Title: Secreted protein (PA14_03210), Pseudomonas aeruginosa

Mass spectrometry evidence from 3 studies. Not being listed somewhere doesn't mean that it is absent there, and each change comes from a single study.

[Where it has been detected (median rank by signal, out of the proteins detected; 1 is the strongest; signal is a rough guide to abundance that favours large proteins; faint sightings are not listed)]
- pellicle biofilm | #1100 of 1800 (1 study)
- cultured cells | #1700 of 2700 (3 studies, 1100 to 3100)

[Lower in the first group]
- Pseudomonas aeruginosa UCBPP-PA14 cells in MOPS minimal medium | 24 h carbon starvation (after nitrogen starvation) vs 48 h nitrogen starvation | 1.5× (n=4)
- Pseudomonas aeruginosa UCBPP-PA14 cells in MOPS minimal medium | nutrient-replete growth vs 48 h nitrogen starvation | 2.4× (n=4)